# Sus scrofa XP_001928080.1 (mitotic checkpoint protein BUB3 isoform X2)

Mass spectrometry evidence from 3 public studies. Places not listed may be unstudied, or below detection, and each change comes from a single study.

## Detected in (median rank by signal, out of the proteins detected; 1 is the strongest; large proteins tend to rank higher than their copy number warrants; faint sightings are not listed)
• muscle satellite cells  no. 830 of 2700 (1 study)
• heart  no. 940 of 1700 (1 study)
• skeletal muscle  no. 1300 of 2100 (1 study)

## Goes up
• skeletal muscle of domestic pigs | DMD exon 52 deletion vs wild type, younger than 1 week | 1.7x (n=4)